# MGC82327 – Glutathione S-transferase omega in Xenopus laevis [A0A1L8FJ84]

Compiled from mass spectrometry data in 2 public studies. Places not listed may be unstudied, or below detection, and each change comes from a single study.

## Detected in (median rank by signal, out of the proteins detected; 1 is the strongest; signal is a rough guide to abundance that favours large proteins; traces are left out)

• animal cap blastomeres [#150 of 740 (1 study)]

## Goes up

• dexamethasone (48 h) vs not induced, in Xenopus laevis A6-MCI kidney epithelial cells (inducible Multicilin): 1.5-fold (n=3)
• dexamethasone (72 h) vs not induced, in Xenopus laevis A6-MCI kidney epithelial cells (inducible Multicilin): 2-fold (n=3)